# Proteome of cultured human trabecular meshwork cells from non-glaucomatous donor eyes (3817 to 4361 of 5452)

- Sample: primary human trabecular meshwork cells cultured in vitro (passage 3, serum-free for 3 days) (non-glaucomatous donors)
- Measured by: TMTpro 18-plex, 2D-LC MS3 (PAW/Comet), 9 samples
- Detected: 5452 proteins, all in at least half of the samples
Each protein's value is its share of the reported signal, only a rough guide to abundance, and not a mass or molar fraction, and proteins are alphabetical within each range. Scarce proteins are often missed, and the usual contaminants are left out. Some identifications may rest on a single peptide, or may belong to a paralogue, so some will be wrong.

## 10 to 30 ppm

| gene | protein name |
| --- | --- |
| AARSD1 | Alanyl-tRNA editing protein Aarsd1 |
| ABCB1 | ATP-dependent translocase ABCB1 |
| ABCB8 | Mitochondrial potassium channel ATP-binding subunit |
| ABHD11 | sn-1-specific diacylglycerol lipase ABHD11 |
| ACP6 | Lysophosphatidic acid phosphatase type 6 |
| ADAMTSL1 | ADAMTS-like protein 1 |
| AFG2A | ATPase family gene 2 protein homolog A |
| AHR | Aryl hydrocarbon receptor |
| AKAP1 | A-kinase anchor protein 1, mitochondrial |
| ALDH3A1 | Aldehyde dehydrogenase, dimeric NADP-preferring |
| ALDH3B1 | Aldehyde dehydrogenase family 3 member B1 |
| ANAPC5 | Anaphase-promoting complex subunit 5 |
| ANKIB1 | Ankyrin repeat and IBR domain-containing protein 1 |
| ANKS1A | Ankyrin repeat and SAM domain-containing protein 1A |
| AP1S2 | AP-1 complex subunit sigma-2 |
| AP3M2 | AP-3 complex subunit mu-2 |
| APTX | Aprataxin |
| AQR | RNA helicase aquarius |
| ARB2A | Cotranscriptional regulator ARB2A |
| ARFRP1 | ADP-ribosylation factor-related protein 1 |
| ARHGAP18 | Rho GTPase-activating protein 18 |
| ARPIN | Arpin |
| ATAD3B | ATPase family AAA domain-containing protein 3B |
| ATG4B | Cysteine protease ATG4B |
| ATG5 | Autophagy protein 5 |
| ATP10D | Phospholipid-transporting ATPase VD |
| ATP13A3 | Polyamine-transporting ATPase 13A3 |
| ATP5F1D | ATP synthase F(1) complex subunit delta, mitochondrial |
| ATP7A | Copper-transporting ATPase 1 |
| ATPAF1 | ATP synthase mitochondrial F1 complex assembly factor 1 |
| ATPAF2 | ATP synthase mitochondrial F1 complex assembly factor 2 |
| ATRN | Attractin |
| AUP1 | Lipid droplet-regulating VLDL assembly factor AUP1 |
| B3GALT6 | Beta-1,3-galactosyltransferase 6 |
| BAD | Bcl2-associated agonist of cell death |
| BAIAP2 | BAR/IMD domain-containing adapter protein 2 |
| BAK1 | Bcl-2 homologous antagonist/killer |
| BANF1 | Barrier-to-autointegration factor |
| BBS9 | Protein PTHB1 |
| BCL7B | B-cell CLL/lymphoma 7 protein family member B |
| BECN1 | Beclin-1 |
| BLTP3B | Bridge-like lipid transfer protein family member 3B |
| BORCS5 | BLOC-1-related complex subunit 5 |
| BTN3A3 | Butyrophilin subfamily 3 member A3 |
| C1S | Complement C1s subcomponent |
| CAPS | Calcyphosin |
| CASP8 | Caspase-8 |
| CBR4 | 3-oxoacyl-[acyl-carrier-protein] reductase |
| CCNY | Cyclin-Y |
| CCS | Copper chaperone for superoxide dismutase |
| CDK9 | Cyclin-dependent kinase 9 |
| CEP170B | Centrosomal protein of 170 kDa protein B |
| CERS2 | Ceramide synthase 2 |
| CERS6 | Ceramide synthase 6 |
| CERT1 | Ceramide transfer protein |
| CES2 | Cocaine esterase |
| CETN2 | Centrin-2 |
| CFB | Complement factor B |
| CFI | Complement factor I |
| CHERP | Calcium homeostasis endoplasmic reticulum protein |
| CLIC6 | Chloride intracellular channel protein 6 |
| CNOT10 | CCR4-NOT transcription complex subunit 10 |
| CNOT3 | CCR4-NOT transcription complex subunit 3 |
| COASY | Bifunctional coenzyme A synthase |
| COMMD4 | COMM domain-containing protein 4 |
| CPSF1 | Cleavage and polyadenylation specificity factor subunit 1 |
| CPSF2 | Cleavage and polyadenylation specificity factor subunit 2 |
| CPSF3 | Cleavage and polyadenylation specificity factor subunit 3 |
| CPSF4 | Cleavage and polyadenylation specificity factor subunit 4 |
| CRNKL1 | Crooked neck-like protein 1 |
| CTDP1 | RNA polymerase II subunit A C-terminal domain phosphatase |
| CTPS2 | CTP synthase 2 |
| CYBRD1 | Plasma membrane ascorbate-dependent reductase CYBRD1 |
| DCLK1 | Serine/threonine-protein kinase DCLK1 |
| DCP1A | mRNA-decapping enzyme 1A |
| DDX19A | ATP-dependent RNA helicase DDX19A |
| DHRSX | Polyprenol dehydrogenase |
| DHX16 | Pre-mRNA-splicing factor ATP-dependent RNA helicase DHX16 |
| DIMT1 | Dimethyladenosine transferase |
| DIS3L2 | DIS3-like exonuclease 2 |
| DLG5 | Disks large homolog 5 |
| DMAC2L | ATP synthase subunit s, mitochondrial |
| DNAAF5 | Dynein axonemal assembly factor 5 |
| DNAJB6 | DnaJ homolog subfamily B member 6 |
| DNAJB8 | DnaJ homolog subfamily B member 8 |
| DNASE1L1 | Deoxyribonuclease-1-like 1 |
| DNMBP | Dynamin-binding protein |
| DNTTIP2 | Deoxynucleotidyltransferase terminal-interacting protein 2 |
| DOK1 | Docking protein 1 |
| DPYSL4 | Dihydropyrimidinase-related protein 4 |
| DSE | Dermatan-sulfate epimerase |
| DYNC1I1 | Cytoplasmic dynein 1 intermediate chain 1 |
| ECSIT | Evolutionarily conserved signaling intermediate in Toll pathway, mitochondrial |
| EFEMP2 | EGF-containing fibulin-like extracellular matrix protein 2 |
| EHD3 | EH domain-containing protein 3 |
| EI24 | Etoposide-induced protein 2.4 homolog |
| ELP2 | Elongator complex protein 2 |
| EPHX2 | Bifunctional epoxide hydrolase 2 |
| ERBB2 | Receptor tyrosine-protein kinase erbB-2 |
| ERCC2 | General transcription and DNA repair factor IIH helicase subunit XPD |
| ERMP1 | Endoplasmic reticulum metallopeptidase 1 |
| EXOSC2 | Exosome complex component RRP4 |
| EXOSC3 | Exosome complex component RRP40 |
| EXOSC6 | Exosome complex component MTR3 |
| EXOSC9 | Exosome complex component RRP45 |
| F11R | Junctional adhesion molecule A |
| FAM136A | Protein FAM136A |
| FAM210A | Protein FAM210A |
| FAR1 | Fatty acyl-CoA reductase 1 |
| FARP2 | FERM, ARHGEF and pleckstrin domain-containing protein 2 |
| FAT1 | Protocadherin Fat 1 |
| FAT2 | Protocadherin Fat 2 |
| FBXO6 | F-box only protein 6 |
| FOXK1 | Forkhead box protein K1 |
| FZD6 | Frizzled-6 |
| GALE | UDP-glucose 4-epimerase |
| GALNT4 | Polypeptide N-acetylgalactosaminyltransferase 4 |
| GATD1 | Glutamine amidotransferase-like class 1 domain-containing protein 1 |
| GCFC2 | Intron Large complex component GCFC2 |
| GCLC | Glutamate--cysteine ligase catalytic subunit |
| GDAP1 | Ganglioside-induced differentiation-associated protein 1 |
| GDAP2 | Ganglioside-induced differentiation-associated protein 2 |
| GINM1 | Glycoprotein integral membrane protein 1 |
| GLUL | Glutamine synthetase |
| GNB4 | Guanine nucleotide-binding protein subunit beta-4 |
| GNL3L | Guanine nucleotide-binding protein-like 3-like protein |
| GOLM1 | Golgi membrane protein 1 |
| GPAT4 | Glycerol-3-phosphate acyltransferase 4 |
| GPC6 | Glypican-6 |
| GPR108 | Protein GPR108 |
| GRIPAP1 | GRIP1-associated protein 1 |
| GSTM1 | Glutathione S-transferase Mu 1 |
| GTF2B | Transcription initiation factor IIB |
| GTF2F2 | General transcription factor IIF subunit 2 |
| GTF3C1 | General transcription factor 3C polypeptide 1 |
| GUCY1A2 | Guanylate cyclase soluble subunit alpha-2 |
| GUCY2D | Retinal guanylyl cyclase 1 |
| GUK1 | Guanylate kinase |
| HDGFL3 | Hepatoma-derived growth factor-related protein 3 |
| HDHD3 | Haloacid dehalogenase-like hydrolase domain-containing protein 3 |
| HEATR5A | HEAT repeat-containing protein 5A |
| HERC2 | E3 ubiquitin-protein ligase HERC2 |
| HMCN1 | Hemicentin-1 |
| HPSE | Heparanase |
| HS1BP3 | HCLS1-binding protein 3 |
| HS2ST1 | Heparan sulfate 2-O-sulfotransferase 1 |
| HSD3B7 | 3 beta-hydroxysteroid dehydrogenase type 7 |
| HSPA14 | Heat shock 70 kDa protein 14 |
| HTATSF1 | 17S U2 SnRNP complex component HTATSF1 |
| IBA57 | Iron-sulfur cluster assembly factor IBA57, mitochondrial |
| IFI35 | Interferon-induced 35 kDa protein |
| IFT25 | Intraflagellar transport protein 25 homolog |
| IFT27 | Intraflagellar transport protein 27 homolog |
| IFT80 | Intraflagellar transport protein 80 homolog |
| INPP4A | Inositol polyphosphate-4-phosphatase type I A |
| INTS9 | Integrator complex subunit 9 |
| IPO4 | Importin-4 |
| IRAK4 | Interleukin-1 receptor-associated kinase 4 |
| IRF2BPL | Probable E3 ubiquitin-protein ligase IRF2BPL |
| ISCA1 | Iron-sulfur cluster assembly 1 homolog, mitochondrial |
| ITGBL1 | Integrin beta-like protein 1 |
| ITPKB | Inositol-trisphosphate 3-kinase B |
| KDM3B | Lysine-specific demethylase 3B |
| KIF1B | Kinesin-like protein KIF1B |
| KIF5A | Kinesin heavy chain isoform 5A |
| KNTC1 | Kinetochore-associated protein 1 |
| KRI1 | Protein KRI1 homolog |
| LIMCH1 | LIM and calponin homology domains-containing protein 1 |
| LIN7A | Protein lin-7 homolog A |
| LLGL1 | Lethal(2) giant larvae protein homolog 1 |
| LMBRD1 | Lysosomal cobalamin transport escort protein LMBD1 |
| LRCH4 | Leucine-rich repeat and calponin homology domain-containing protein 4 |
| LRIG1 | Leucine-rich repeats and immunoglobulin-like domains protein 1 |
| LSM14B | Protein LSM14 homolog B |
| LSM8 | U6 snRNA-associated Sm-like protein LSm8 |
| LTBP2 | Latent-transforming growth factor beta-binding protein 2 |
| LYPLAL1 | Lysophospholipase-like protein 1 |
| LYRM7 | Complex III assembly factor LYRM7 |
| LYRM9 | LYR motif-containing protein 9 |
| MALT1 | Mucosa-associated lymphoid tissue lymphoma translocation protein 1 |
| MAP1LC3A | Microtubule-associated protein 1 light chain 3 alpha |
| MAP3K6 | Mitogen-activated protein kinase kinase kinase 6 |
| MAP3K7 | Mitogen-activated protein kinase kinase kinase 7 |
| MAPKAPK3 | MAP kinase-activated protein kinase 3 |
| MARK3 | MAP/microtubule affinity-regulating kinase 3 |
| MCAT | Malonyl-CoA-acyl carrier protein transacylase, mitochondrial |
| MCUR1 | Mitochondrial calcium uniporter regulator 1 |
| MDN1 | Midasin |
| METTL5 | rRNA N(6)-adenosine-methyltransferase METTL5 |
| MFAP4 | Microfibril-associated glycoprotein 4 |
| MFN1 | Mitofusin-1 |
| MGME1 | Mitochondrial genome maintenance exonuclease 1 |
| MID1 | E3 ubiquitin-protein ligase Midline-1 |
| MPDU1 | Mannose-P-dolichol utilization defect 1 protein |
| MRPL34 | Large ribosomal subunit protein bL34m |
| MRPL53 | Large ribosomal subunit protein mL53 |
| MRPL54 | Large ribosomal subunit protein mL54 |
| MRPS10 | Small ribosomal subunit protein uS10m |
| MRPS18C | Small ribosomal subunit protein bS18m |
| MRPS24 | Small ribosomal subunit protein uS3m |
| MSRB3 | Methionine-R-sulfoxide reductase B3 |
| MSTO1 | Protein misato homolog 1 |
| MTG1 | Mitochondrial ribosome-associated GTPase 1 |
| MTHFD2 | Bifunctional methylenetetrahydrofolate dehydrogenase/cyclohydrolase, mitochondrial |
| MTHFS | 5-formyltetrahydrofolate cyclo-ligase |
| MTMR14 | Phosphatidylinositol-3,5-bisphosphate 3-phosphatase MTMR14 |
| MTMR6 | Phosphatidylinositol-3,5-bisphosphate 3-phosphatase MTMR6 |
| MTPAP | Poly(A) RNA polymerase, mitochondrial |
| MTX3 | Metaxin-3 |
| MYO10 | Unconventional myosin-X |
| NAV1 | Neuron navigator 1 |
| NDUFA3 | NADH dehydrogenase [ubiquinone] 1 alpha subcomplex subunit 3 |
| NDUFB7 | NADH dehydrogenase [ubiquinone] 1 beta subcomplex subunit 7 |
| NDUFV3 | NADH dehydrogenase [ubiquinone] flavoprotein 3, mitochondrial |
| NELFCD | Negative elongation factor C/D |
| NFKB2 | Nuclear factor NF-kappa-B p100 subunit |
| NFU1 | NFU1 iron-sulfur cluster scaffold homolog, mitochondrial |
| NHSL1 | NHS-like protein 1 |
| NHSL3 | NHS-like protein 3 |
| NQO2 | Ribosyldihydronicotinamide dehydrogenase [quinone] |
| NTMT1 | N-terminal Xaa-Pro-Lys N-methyltransferase 1 |
| NUDCD1 | NudC domain-containing protein 1 |
| NUDT4B | Diphosphoinositol polyphosphate phosphohydrolase NUDT4B |
| NUMB | Protein numb homolog |
| NUP43 | Nucleoporin Nup43 |
| NXF1 | Nuclear RNA export factor 1 |
| OAS2 | 2'-5'-oligoadenylate synthase 2 |
| OSBPL11 | Oxysterol-binding protein-related protein 11 |
| OSGEP | tRNA N6-adenosine threonylcarbamoyltransferase |
| OSTF1 | Osteoclast-stimulating factor 1 |
| OTUD4 | OTU domain-containing protein 4 |
| P2RX4 | P2X purinoceptor 4 |
| PAF1 | RNA polymerase II-associated factor 1 homolog |
| PALS1 | Protein PALS1 |
| PAM16 | Mitochondrial import inner membrane translocase subunit TIM16 |
| PANK2 | Pantothenate kinase 2, mitochondrial |
| PANK4 | 4'-phosphopantetheine phosphatase |
| PARVB | Beta-parvin |
| PAXBP1 | PAX3- and PAX7-binding protein 1 |
| PAXX | Protein PAXX |
| PBLD | Phenazine biosynthesis-like domain-containing protein |
| PCDH18 | Protocadherin-18 |
| PCYOX1L | Prenylcysteine oxidase 1-like |
| PDCD6 | Programmed cell death protein 6 |
| PDK1 | [Pyruvate dehydrogenase (acetyl-transferring)] kinase isozyme 1, mitochondrial |
| PES1 | Pescadillo homolog |
| PEX16 | Peroxisomal membrane protein PEX16 |
| PHF2 | Lysine-specific demethylase PHF2 |
| PHF3 | PHD finger protein 3 |
| PHKA1 | Phosphorylase b kinase regulatory subunit alpha, skeletal muscle isoform |
| PHKG2 | Phosphorylase b kinase gamma catalytic chain, liver/testis isoform |
| PIGG | GPI ethanolamine phosphate transferase 2, catalytic subunit |
| PIP4K2A | Phosphatidylinositol 5-phosphate 4-kinase type-2 alpha |
| PIP5K1C | Phosphatidylinositol 4-phosphate 5-kinase type-1 gamma |
| PITPNM1 | Membrane-associated phosphatidylinositol transfer protein 1 |
| PKP4 | Plakophilin-4 |
| PLAU | Urokinase-type plasminogen activator |
| PLAUR | Urokinase plasminogen activator surface receptor |
| PNKP | Bifunctional polynucleotide phosphatase/kinase |
| PNPLA4 | Patatin-like phospholipase domain-containing protein 4 |
| POLR2G | DNA-directed RNA polymerase II subunit RPB7 |
| POLR3B | DNA-directed RNA polymerase III subunit RPC2 |
| POP1 | Ribonucleases P/MRP protein subunit POP1 |
| PPFIA4 | Liprin-alpha-4 |
| PPIL3 | Peptidyl-prolyl cis-trans isomerase-like 3 |
| PPP1R10 | Serine/threonine-protein phosphatase 1 regulatory subunit 10 |
| PPP1R3D | Protein phosphatase 1 regulatory subunit 3D |
| PPP4R2 | Serine/threonine-protein phosphatase 4 regulatory subunit 2 |
| PRKAB2 | 5'-AMP-activated protein kinase subunit beta-2 |
| PRKD1 | Serine/threonine-protein kinase D1 |
| PRKRA | Interferon-inducible double-stranded RNA-dependent protein kinase activator A |
| PRNP | Major prion protein |
| PRPSAP2 | Phosphoribosyl pyrophosphate synthase-associated protein 2 |
| PRRX1 | Paired mesoderm homeobox protein 1 |
| PRTFDC1 | Phosphoribosyltransferase domain-containing protein 1 |
| PSMF1 | Proteasome inhibitor PI31 subunit |
| PSMG2 | Proteasome assembly chaperone 2 |
| PTDSS1 | Phosphatidylserine synthase 1 |
| PTGS2 | Prostaglandin G/H synthase 2 |
| PTPMT1 | Phosphatidylglycerophosphatase and protein-tyrosine phosphatase 1 |
| PTPN9 | Tyrosine-protein phosphatase non-receptor type 9 |
| PXMP4 | Peroxisomal membrane protein 4 |
| PYGM | Glycogen phosphorylase, muscle form |
| QSOX1 | Sulfhydryl oxidase 1 |
| RAB24 | Ras-related protein Rab-24 |
| RAB2B | Ras-related protein Rab-2B |
| RAB7B | Ras-related protein Rab-7b |
| RAD21 | Double-strand-break repair protein rad21 homolog |
| RARRES1 | Retinoic acid receptor responder protein 1 |
| RBBP5 | Retinoblastoma-binding protein 5 |
| RBBP9 | Serine hydrolase RBBP9 |
| RBM22 | Pre-mRNA-splicing factor RBM22 |
| RBM27 | RNA-binding protein 27 |
| RBM5 | RNA-binding protein 5 |
| RBM6 | RNA-binding protein 6 |
| RBMY1F | RNA-binding motif protein, Y chromosome, family 1 member F/J |
| RBP1 | Retinol-binding protein 1 |
| RCC1L | RCC1-like G exchanging factor-like protein |
| RCL1 | RNA 3'-terminal phosphate cyclase-like protein |
| RDH13 | Retinol dehydrogenase 13 |
| RFC1 | Replication factor C subunit 1 |
| RFC3 | Replication factor C subunit 3 |
| RFTN2 | Raftlin-2 |
| RHBDD2 | Rhomboid domain-containing protein 2 |
| RHOB | Rho-related GTP-binding protein RhoB |
| RHOQ | Rho-related GTP-binding protein RhoQ |
| RICTOR | Rapamycin-insensitive companion of mTOR |
| RIDA | 2-iminobutanoate/2-iminopropanoate deaminase |
| RIOK3 | Serine/threonine-protein kinase RIO3 |
| RMC1 | Regulator of MON1-CCZ1 complex |
| RNF13 | E3 ubiquitin-protein ligase RNF13 |
| ROBO1 | Roundabout homolog 1 |
| RPP38 | Ribonuclease P protein subunit p38 |
| RPS4Y1 | Small ribosomal subunit protein eS4, Y isoform 1 |
| RRP7A | Ribosomal RNA-processing protein 7 homolog A |
| RRP9 | U3 small nucleolar RNA-interacting protein 2 |
| RWDD4 | RWD domain-containing protein 4 |
| SAP30BP | SAP30-binding protein |
| SBF2 | Myotubularin-related protein 13 |
| SCAF11 | Protein SCAF11 |
| SCAI | Protein SCAI |
| SDC1 | Syndecan-1 |
| SDR39U1 | Epimerase family protein SDR39U1 |
| SDSL | Serine dehydratase-like |
| SEPTIN5 | Septin-5 |
| SESTD1 | SEC14 domain and spectrin repeat-containing protein 1 |
| SGCE | Epsilon-sarcoglycan |
| SH3PXD2A | SH3 and PX domain-containing protein 2A |
| SIN3B | Paired amphipathic helix protein Sin3b |
| SIRT2 | NAD-dependent protein deacetylase sirtuin-2 |
| SLAIN2 | SLAIN motif-containing protein 2 |
| SLC20A2 | Sodium-dependent phosphate transporter 2 |
| SLC25A17 | Peroxisomal membrane protein PMP34 |
| SLC25A52 | Mitochondrial nicotinamide adenine dinucleotide transporter SLC25A52 |
| SLC29A1 | Equilibrative nucleoside transporter 1 |
| SLC35E1 | Solute carrier family 35 member E1 |
| SLC39A10 | Zinc transporter ZIP10 |
| SMAP | Small acidic protein |
| SMARCB1 | SWI/SNF-related matrix-associated actin-dependent regulator of chromatin subfamily B member 1 |
| SMYD3 | Histone-lysine N-methyltransferase SMYD3 |
| SMYD5 | Protein-lysine N-trimethyltransferase SMYD5 |
| SNRNP27 | U4/U6.U5 small nuclear ribonucleoprotein 27 kDa protein |
| SNX19 | Sorting nexin-19 |
| SNX21 | Sorting nexin-21 |
| SNX29 | Sorting nexin-29 |
| SPECC1 | Cytospin-B |
| SPG11 | Spatacsin |
| SPHK1 | Sphingosine kinase 1 |
| SRPK1 | SRSF protein kinase 1 |
| STK3 | Serine/threonine-protein kinase 3 |
| STX16 | Syntaxin-16 |
| STXBP6 | Syntaxin-binding protein 6 |
| SULT1A3 | Sulfotransferase 1A3 |
| SURF6 | Surfeit locus protein 6 |
| TAMM41 | Phosphatidate cytidylyltransferase, mitochondrial |
| TAPT1 | Transmembrane anterior posterior transformation protein 1 homolog |
| TBL3 | Transducin beta-like protein 3 |
| THG1L | Probable tRNA(His) guanylyltransferase |
| TIMM17B | Mitochondrial import inner membrane translocase subunit Tim17-B |
| TMBIM6 | Bax inhibitor 1 |
| TMCO3 | Transmembrane and coiled-coil domain-containing protein 3 |
| TMEM181 | Transmembrane protein 181 |
| TMEM205 | Transmembrane protein 205 |
| TMEM230 | Transmembrane protein 230 |
| TMEM63B | Mechanosensitive cation channel TMEM63B |
| TMLHE | Trimethyllysine dioxygenase, mitochondrial |
| TOMM22 | Mitochondrial import receptor subunit TOM22 homolog |
| TP53BP2 | Apoptosis-stimulating of p53 protein 2 |
| TPRG1L | Tumor protein p63-regulated gene 1-like protein |
| TRABD | TraB domain-containing protein |
| TRPM7 | Transient receptor potential cation channel subfamily M member 7 |
| TRUB1 | Pseudouridylate synthase TRUB1 |
| TSC2 | Tuberin |
| TTC19 | Tetratricopeptide repeat protein 19, mitochondrial |
| TTC38 | Tetratricopeptide repeat protein 38 |
| TTC39B | Tetratricopeptide repeat protein 39B |
| TXNDC15 | Thioredoxin domain-containing protein 15 |
| UBQLN2 | Ubiquilin-2 |
| UNC119B | Protein unc-119 homolog B |
| UQCC1 | Ubiquinol-cytochrome c reductase complex assembly factor 1 |
| USP16 | Ubiquitin carboxyl-terminal hydrolase 16 |
| USP24 | Ubiquitin carboxyl-terminal hydrolase 24 |
| VAMP3 | Vesicle-associated membrane protein 3 |
| VMP1 | Vacuole membrane protein 1 |
| WASH3P | Putative WAS protein family homolog 3 |
| WDR13 | WD repeat-containing protein 13 |
| WDR7 | WD repeat-containing protein 7 |
| WDR91 | WD repeat-containing protein 91 |
| WRNIP1 | ATPase WRNIP1 |
| YAP1 | Transcriptional coactivator YAP1 |
| YIF1A | Protein YIF1A |
| YIPF6 | Protein YIPF6 |
| YTHDF3 | YTH domain-containing family protein 3 |
| ZC3H11A | Zinc finger CCCH domain-containing protein 11A |
| ZC3H14 | Zinc finger CCCH domain-containing protein 14 |
| ZC3H4 | Zinc finger CCCH domain-containing protein 4 |
| ZER1 | Protein zer-1 homolog |
| ZNF512B | Zinc finger protein 512B |
| ZNF800 | Zinc finger protein 800 |

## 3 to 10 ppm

| symbol | name |
| --- | --- |
| ABCB10 | ATP-binding cassette sub-family B member 10, mitochondrial |
| ABI2 | Abl interactor 2 |
| ADARB1 | Double-stranded RNA-specific editase 1 |
| ANKHD1 | Ankyrin repeat and KH domain-containing protein 1 |
| APOE | Apolipoprotein E |
| ASH2L | Set1/Ash2 histone methyltransferase complex subunit ASH2 |
| ATP8B2 | Phospholipid-transporting ATPase ID |
| B4GAT1 | Beta-1,4-glucuronyltransferase 1 |
| BRD3 | Bromodomain-containing protein 3 |
| C11orf98 | Uncharacterized protein C11orf98 |
| C1orf167 | Uncharacterized protein C1orf167 |
| CARD19 | Caspase recruitment domain-containing protein 19 |
| CBL | E3 ubiquitin-protein ligase CBL |
| CCDC9 | Coiled-coil domain-containing protein 9 |
| CCNK | Cyclin-K |
| CD82 | CD82 antigen |
| CDC40 | Pre-mRNA-processing factor 17 |
| CDK2 | Cyclin-dependent kinase 2 |
| CDK5 | Cyclin-dependent kinase 5 |
| CDKAL1 | Threonylcarbamoyladenosine tRNA methylthiotransferase |
| CEND1 | Cell cycle exit and neuronal differentiation protein 1 |
| CERS5 | Ceramide synthase 5 |
| CMC1 | COX assembly mitochondrial protein homolog |
| COQ9 | Ubiquinone biosynthesis protein COQ9, mitochondrial |
| CPEB4 | Cytoplasmic polyadenylation element-binding protein 4 |
| CRBN | Protein cereblon |
| CTBS | Di-N-acetylchitobiase |
| CTR9 | RNA polymerase-associated protein CTR9 homolog |
| DAGLB | Diacylglycerol lipase-beta |
| DCAF11 | DDB1- and CUL4-associated factor 11 |
| DDX31 | ATP-dependent DNA helicase DDX31 |
| DDX56 | Probable ATP-dependent RNA helicase DDX56 |
| DIAPH2 | Protein diaphanous homolog 2 |
| DLG3 | Disks large homolog 3 |
| DNAJC17 | DnaJ homolog subfamily C member 17 |
| DNTTIP1 | Deoxynucleotidyltransferase terminal-interacting protein 1 |
| DR1 | Protein Dr1 |
| DTNA | Dystrobrevin alpha |
| DUSP12 | Dual specificity protein phosphatase 12 |
| FN3K | Fructosamine-3-kinase |
| FNTA | Protein farnesyltransferase/geranylgeranyltransferase type-1 subunit alpha |
| FZD7 | Frizzled-7 |
| GET4 | Golgi to ER traffic protein 4 homolog |
| GGT7 | Glutathione hydrolase 7 |
| GOLGA7 | Golgin subfamily A member 7 |
| HEPH | Hephaestin |
| HERC6 | Probable E3 ubiquitin-protein ligase HERC6 |
| ILRUN | Protein ILRUN |
| INA | Alpha-internexin |
| INTS6L | Integrator complex subunit 6-like |
| INTS7 | Integrator complex subunit 7 |
| IQGAP3 | Ras GTPase-activating-like protein IQGAP3 |
| IRGQ | Immunity-related GTPase family Q protein |
| KIF3A | Kinesin-like protein KIF3A |
| KIFAP3 | Kinesin-associated protein 3 |
| LEPROT | Leptin receptor gene-related protein |
| LGMN | Legumain |
| LRCH1 | Leucine-rich repeat and calponin homology domain-containing protein 1 |
| LSM14A | Protein LSM14 homolog A |
| LZTR1 | Leucine-zipper-like transcriptional regulator 1 |
| MAD1L1 | Mitotic spindle assembly checkpoint protein MAD1 |
| MCMBP | Mini-chromosome maintenance complex-binding protein |
| MGAT1 | Alpha-1,3-mannosyl-glycoprotein 2-beta-N-acetylglucosaminyltransferase |
| MGRN1 | E3 ubiquitin-protein ligase MGRN1 |
| MORF4L1 | Mortality factor 4-like protein 1 |
| MRPS25 | Small ribosomal subunit protein mS25 |
| MT-ND1 | NADH-ubiquinone oxidoreductase chain 1 |
| NIPBL | Nipped-B-like protein |
| NKRF | NF-kappa-B-repressing factor |
| NMRAL1 | NmrA-like family domain-containing protein 1 |
| NOP9 | Nucleolar protein 9 |
| NR2F2 | COUP transcription factor 2 |
| NUDT19 | Acyl-coenzyme A diphosphatase NUDT19 |
| NUP58 | Nucleoporin p58/p45 |
| OGT | UDP-N-acetylglucosamine--peptide N-acetylglucosaminyltransferase 110 kDa subunit |
| OLFML3 | Olfactomedin-like protein 3 |
| OSGEPL1 | tRNA N6-adenosine threonylcarbamoyltransferase, mitochondrial |
| PAAF1 | Proteasomal ATPase-associated factor 1 |
| PACS2 | Phosphofurin acidic cluster sorting protein 2 |
| PDCL3 | Phosducin-like protein 3 |
| PECR | Peroxisomal trans-2-enoyl-CoA reductase |
| PIK3R1 | Phosphatidylinositol 3-kinase regulatory subunit alpha |
| PLS1 | Plastin-1 |
| PLXNA3 | Plexin-A3 |
| POLB | DNA polymerase beta |
| POLR1G | DNA-directed RNA polymerase I subunit RPA34 |
| POLR2E | DNA-directed RNA polymerases I, II, and III subunit RPABC1 |
| POLR3C | DNA-directed RNA polymerase III subunit RPC3 |
| POMK | Protein O-mannose kinase |
| PPOX | Protoporphyrinogen oxidase |
| PPP2R5C | Serine/threonine-protein phosphatase 2A 56 kDa regulatory subunit gamma isoform |
| PRPS2 | Ribose-phosphate pyrophosphokinase 2 |
| PSMG3 | Proteasome assembly chaperone 3 |
| Q6ZSR9 | Uncharacterized protein FLJ45252 |
| RALGAPA1 | Ral GTPase-activating protein subunit alpha-1 |
| RALGAPB | Ral GTPase-activating protein subunit beta |
| RB1 | Retinoblastoma-associated protein |
| RB1CC1 | RB1-inducible coiled-coil protein 1 |
| RBM34 | RNA-binding protein 34 |
| RBM42 | RNA-binding protein 42 |
| RBMS3 | RNA-binding motif, single-stranded-interacting protein 3 |
| REPS1 | RalBP1-associated Eps domain-containing protein 1 |
| REXO4 | RNA exonuclease 4 |
| RHOJ | Rho-related GTP-binding protein RhoJ |
| RNASEH2B | Ribonuclease H2 subunit B |
| RNASEL | 2-5A-dependent ribonuclease |
| RNF123 | E3 ubiquitin-protein ligase RNF123 |
| RNF214 | RING finger protein 214 |
| RPTOR | Regulatory-associated protein of mTOR |
| RSBN1 | Lysine-specific demethylase 9 |
| RYBP | RING1 and YY1-binding protein |
| SCAF1 | Splicing factor, arginine/serine-rich 19 |
| SELENON | Selenoprotein N |
| SFT2D3 | Vesicle transport protein SFT2C |
| SGPP1 | Sphingosine-1-phosphate phosphatase 1 |
| SLC16A7 | Monocarboxylate transporter 2 |
| SLC17A5 | Sialin |
| SLC4A1AP | Kanadaptin |
| SMPDL3A | Cyclic GMP-AMP phosphodiesterase SMPDL3A |
| SNRPF | Small nuclear ribonucleoprotein F |
| SPNS1 | Protein spinster homolog 1 |
| SPTBN5 | Spectrin beta chain, non-erythrocytic 5 |
| STARD7 | StAR-related lipid transfer protein 7, mitochondrial |
| STX2 | Syntaxin-2 |
| SUGP1 | SURP and G-patch domain-containing protein 1 |
| SV2A | Synaptic vesicle glycoprotein 2A |
| TATDN1 | Deoxyribonuclease TATDN1 |
| TBC1D13 | TBC1 domain family member 13 |
| TCN1 | Transcobalamin-1 |
| THOC6 | THO complex subunit 6 |
| TMEM127 | Transmembrane protein 127 |
| TSEN34 | tRNA-splicing endonuclease subunit Sen34 |
| TSPAN14 | Tetraspanin-14 |
| TTC27 | Tetratricopeptide repeat protein 27 |
| TWSG1 | Twisted gastrulation protein homolog 1 |
| UBL5 | Ubiquitin-like protein 5 |
| UHRF2 | E3 ubiquitin-protein ligase UHRF2 |
| UNK | RING finger protein unkempt homolog |
| USP34 | Ubiquitin carboxyl-terminal hydrolase 34 |
| USP4 | Ubiquitin carboxyl-terminal hydrolase 4 |
| UTP11 | Probable U3 small nucleolar RNA-associated protein 11 |
| VAV2 | Guanine nucleotide exchange factor VAV2 |
| VCAN | Versican core protein |
| VPS50 | Syndetin |
| WASHC2C | WASH complex subunit 2C |
| ZFYVE21 | Zinc finger FYVE domain-containing protein 21 |